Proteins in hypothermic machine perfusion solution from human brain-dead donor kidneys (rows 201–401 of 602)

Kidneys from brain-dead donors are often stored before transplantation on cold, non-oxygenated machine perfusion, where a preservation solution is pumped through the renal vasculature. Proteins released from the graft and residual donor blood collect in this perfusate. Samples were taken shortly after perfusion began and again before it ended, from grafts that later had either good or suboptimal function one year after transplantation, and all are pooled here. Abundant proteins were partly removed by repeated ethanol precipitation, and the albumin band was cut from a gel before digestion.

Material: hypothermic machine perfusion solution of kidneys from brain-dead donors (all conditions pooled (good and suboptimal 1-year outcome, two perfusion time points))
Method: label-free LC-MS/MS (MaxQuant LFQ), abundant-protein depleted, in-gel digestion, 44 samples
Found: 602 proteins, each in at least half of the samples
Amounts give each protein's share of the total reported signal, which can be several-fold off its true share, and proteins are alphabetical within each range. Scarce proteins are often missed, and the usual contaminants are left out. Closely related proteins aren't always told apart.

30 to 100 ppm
Ig-like domain-containing protein (A0A0G2JRQ6); Putative protein-lysine deacylase ABHD14B (ABHD14B); Long-chain-fatty-acid--CoA ligase 1 (ACSL1); Alpha-actinin-1 (ACTN1); Actin-related protein 3 (ACTR3); Aldo-keto reductase family 1 member A1 (AKR1A1); 4-trimethylaminobutyraldehyde dehydrogenase (ALDH9A1); Fructose-bisphosphate aldolase B (ALDOB); Angiogenin (ANG); Ankyrin-1 (ANK1); Annexin A3 (ANXA3); Annexin A6 (ANXA6); Adenine phosphoribosyltransferase (APRT); Rho GTPase-activating protein 1 (ARHGAP1); Rho GDP-dissociation inhibitor 1 (ARHGDIA); Actin-related protein 2/3 complex subunit 1B (ARPC1B); Actin-related protein 2/3 complex subunit 4 (ARPC4); Attractin (ATRN); Zinc-alpha-2-glycoprotein (AZGP1); Dehydrogenase/reductase SDR family member 6 (BDH2); Complement component C8 alpha chain (C8A); Carbonic anhydrase 2 (CA2); Cullin-associated NEDD8-dissociated protein 1 (CAND1); F-actin-capping protein subunit alpha-1 (CAPZA1); Carbonyl reductase [NADPH] 1 (CBR1); Scavenger receptor cysteine-rich type 1 protein M130 (CD163).
Complement factor D (CFD); Complement factor H-related protein 2 (CFHR2); Cofilin-2 (CFL2); Chloride intracellular channel protein 4 (CLIC4); Calsyntenin-1 (CLSTN1); Carboxymethylenebutenolidase homolog (CMBL); UMP-CMP kinase (CMPK1); Cytosolic non-specific dipeptidase (CNDP2); Collagen alpha-1(XVIII) chain (COL18A1); Collagen alpha-1(IV) chain (COL4A1); Collagen alpha-3(VI) chain (COL6A3); Coronin-1A (CORO1A); Coronin-1C (CORO1C); Coactosin-like protein (COTL1); Carboxypeptidase N subunit 2 (CPN2); Alpha-crystallin B chain (CRYAB); Lambda-crystallin homolog (CRYL1); Cysteine and glycine-rich protein 1 (CSRP1); Cathepsin D (CTSD); Decorin (DCN); Putative hydrolase DDAH2 (DDAH2); Dihydropyrimidinase-related protein 2 (DPYSL2); Elongation factor 1-gamma (EEF1G); EH domain-containing protein 2 (EHD2); Eukaryotic initiation factor 4A-I (EIF4A1); Eukaryotic translation initiation factor 5A-1 (EIF5A/EIF5AL1).
Coagulation factor XI (F11); Coagulation factor IX (F9); Fructose-1,6-bisphosphatase 1 (FBP1); Ficolin-3 (FCN3); Fermitin family homolog 2 (FERMT2); Filamin-B (FLNB); Fascin (FSCN1); Glucose-6-phosphate 1-dehydrogenase (G6PD); Rab GDP dissociation inhibitor alpha (GDI1); Glutamine synthetase (GLUL); Glyoxylate reductase/hydroxypyruvate reductase (GRHPR); Glutathione S-transferase A2 (GSTA2/GSTA3); Glutathione S-transferase Mu 3 (GSTM3); Glutathione S-transferase theta-1 (GSTT1); High mobility group protein B1 (HMGB1/HMGB1P1); Histamine N-methyltransferase (HNMT); Heterogeneous nuclear ribonucleoproteins A2/B1 (HNRNPA2B1); Heterogeneous nuclear ribonucleoprotein K (HNRNPK); Endoplasmin (HSP90B1); Endoplasmic reticulum chaperone BiP (HSPA5); Immunoglobulin heavy constant delta (IGHD); Immunoglobulin heavy variable 1-2 (IGHV1-2); Probable non-functional immunoglobulin heavy variable 3-35 (IGHV3-35); Immunoglobulin heavy variable 3-49 (IGHV3-49); Immunoglobulin heavy variable 3-72 (IGHV3-72); Immunoglobulin heavy variable 4-30-2 (IGHV4-30-2).
Immunoglobulin kappa variable 1-16 (IGKV1-16); Immunoglobulin kappa variable 1D-39 (IGKV1D-39/IGKV1-39); Immunoglobulin kappa variable 2D-29 (IGKV2D-29/IGKV2D-26); Immunoglobulin lambda constant 7 (IGLC7); Immunoglobulin lambda variable 1-40 (IGLV1-40); Immunoglobulin lambda variable 3-21 (IGLV3-21); Immunoglobulin lambda variable 8-61 (IGLV8-61); Inter-alpha-trypsin inhibitor heavy chain H4 (ITIH4); BTB/POZ domain-containing protein KCTD12 (KCTD12); Prelamin-A/C (LMNA); Lysozyme C (LYZ); Multiple inositol polyphosphate phosphatase 1 (MINPP1); Myosin light polypeptide 6 (MYL6); Myosin light chain kinase, smooth muscle (MYLK); Nicotinamide phosphoribosyltransferase (NAMPT); Nicotinamide N-methyltransferase (NNMT); Puromycin-sensitive aminopeptidase (NPEPPS); Alpha-1-acid glycoprotein 2 (ORM2); Ubiquitin thioesterase OTUB1 (OTUB1); Poly(rC)-binding protein 1 (PCBP1); Programmed cell death 6-interacting protein (PDCD6IP); ATP-dependent 6-phosphofructokinase, liver type (PFKL); Profilin-1 (PFN1); 6-phosphogluconolactonase (PGLS); D-3-phosphoglycerate dehydrogenase (PHGDH); Phospholipid transfer protein (PLTP).
Purine nucleoside phosphorylase (PNP); Peroxiredoxin-5, mitochondrial (PRDX5); cAMP-dependent protein kinase type II-beta regulatory subunit (PRKAR2B); Vitamin K-dependent protein C (PROC); Proteasome subunit alpha type-1 (PSMA1); Proteasome subunit alpha type-5 (PSMA5); Proteasome subunit alpha type-6 (PSMA6); Proteasome subunit alpha type-7 (PSMA7); 26S proteasome regulatory subunit 10B (PSMC6); Prostaglandin E synthase 3 (PTGES3); Prostaglandin reductase 1 (PTGR1); Serine/threonine-protein phosphatase 2A activator (PTPA); Glycogen phosphorylase, liver form (PYGL); Dihydropteridine reductase (QDPR); Ras-related protein Rab-1A (RAB1A); Retinol-binding protein 4 (RBP4); Ribonuclease inhibitor (RNH1); Ras suppressor protein 1 (RSU1); Syndecan-4 (SDC4); Serpin B9 (SERPINB9); Glia-derived nexin (SERPINE2); Extracellular superoxide dismutase [Cu-Zn] (SOD3); Spectrin alpha chain, non-erythrocytic 1 (SPTAN1); Spectrin beta chain, erythrocytic (SPTB); Spectrin beta chain, non-erythrocytic 1 (SPTBN1); Putative protein FAM10A4 (ST13P4/ST13/ST13P5).
Transforming growth factor-beta-induced protein ig-h3 (TGFBI); Tropomyosin alpha-3 chain (TPM3); Ubiquitin-60S ribosomal protein L40 (UBB); Ubiquitin-conjugating enzyme E2 L3 (UBE2L3); Ubiquitin carboxyl-terminal hydrolase isozyme L1 (UCHL1); Vasorin (VASN); von Willebrand factor (VWF); Tryptophan--tRNA ligase, cytoplasmic (WARS1); 14-3-3 protein zeta/delta (YWHAZ).

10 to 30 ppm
Adiponectin (ADIPOQ); A-kinase anchor protein 12 (AKAP12); Aldo-keto reductase family 1 member C2 (AKR1C2); Acidic leucine-rich nuclear phosphoprotein 32 family member A (ANP32A); ADP-ribosylation factor 1 (ARF1/ARF3/ARF5); Actin-related protein 2/3 complex subunit 2 (ARPC2); Complement C1q subcomponent subunit C (C1QC); Caldesmon (CALD1); Calpain-1 catalytic subunit (CAPN1); F-actin-capping protein subunit beta (CAPZB); Clathrin heavy chain 1 (CLTC); Calponin-1 (CNN1); Calponin-3 (CNN3); Collagen alpha-2(IV) chain (COL4A2); Coronin-1B (CORO1B); Cysteine-rich protein 2 (CRIP2); CXXC motif containing zinc binding protein (CZIB); Spliceosome RNA helicase DDX39B (DDX39B/DDX39A); Dihydropyrimidinase-related protein 3 (DPYSL3); Dual specificity protein phosphatase 3 (DUSP3); Farnesyl pyrophosphate synthase (FDPS); Glycerol-3-phosphate dehydrogenase 1-like protein (GPD1L); Glutathione S-transferase Mu 1 (GSTM1); Glutathione S-transferase omega-1 (GSTO1); Heterogeneous nuclear ribonucleoprotein A1 (HNRNPA1/HNRNPA1L2); Heat shock 70 kDa protein 4 (HSPA4); Immunoglobulin heavy variable 2-26 (IGHV2-26); Immunoglobulin kappa variable 1-27 (IGKV1-27).
Immunoglobulin lambda variable 4-69 (IGLV4-69); Ras GTPase-activating-like protein IQGAP1 (IQGAP1); Apolipoprotein(a) (LPA); Mannosyl-oligosaccharide 1,2-alpha-mannosidase IA (MAN1A1); Myeloperoxidase (MPO); Hepatocyte growth factor-like protein (MST1/MST1L); C-1-tetrahydrofolate synthase, cytoplasmic (MTHFD1); Myosin regulatory light chain 12A (MYL12A/MYL12B); Nucleolin (NCL); Nidogen-1 (NID1); NAD(P)H dehydrogenase [quinone] 1 (NQO1); Alpha-parvin (PARVA); Protein disulfide-isomerase A3 (PDIA3); Phosphoglycerate kinase 1 (PGK1); Inorganic pyrophosphatase (PPA1); Serine/threonine-protein phosphatase PP1-beta catalytic subunit (PPP1CB); cAMP-dependent protein kinase catalytic subunit alpha (PRKACA); Proteasome subunit alpha type-2 (PSMA2); Proteasome subunit alpha type-4 (PSMA4); Proteasome subunit beta type-6 (PSMB6); Glycogen phosphorylase, brain form (PYGB); Ras-related C3 botulinum toxin substrate 1 (RAC1/RAC3); 2-iminobutanoate/2-iminopropanoate deaminase (RIDA); Aminopeptidase B (RNPEP); Methanethiol oxidase (SELENBP1); Septin-2 (SEPTIN2); Sex hormone-binding globulin (SHBG); Alpha-synuclein (SNCA).
Sorting nexin-3 (SNX3); Stomatin (STOM); Translationally-controlled tumor protein (TPT1); Vacuolar protein sorting-associated protein 35 (VPS35); 14-3-3 protein epsilon (YWHAE); 14-3-3 protein eta (YWHAH).